CBS domain-containing protein (LOC100800376), Glycine max [K7K1R2]

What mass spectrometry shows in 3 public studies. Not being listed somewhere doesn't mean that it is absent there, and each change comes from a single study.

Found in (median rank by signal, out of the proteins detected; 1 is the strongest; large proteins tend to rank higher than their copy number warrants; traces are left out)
alternative protein food  no. 590 of 4300 (1 study)
seed  no. 680 of 3500 (1 study)
tofu  no. 550 of 1300 (1 study)
miso (microbial community with Glycine max)  no. 570 of 1200 (1 study)